## WAS, WASP actin nucleation promoting factor in Sus scrofa

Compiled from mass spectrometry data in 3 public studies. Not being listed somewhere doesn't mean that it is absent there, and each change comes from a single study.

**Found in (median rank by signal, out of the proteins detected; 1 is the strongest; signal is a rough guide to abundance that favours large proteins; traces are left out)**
- lung; no. 1500 of 4600 (1 study)
- airway leukocytes; no. 1100 of 2400 (1 study)
- lung; no. 2900 of 6100 (1 study)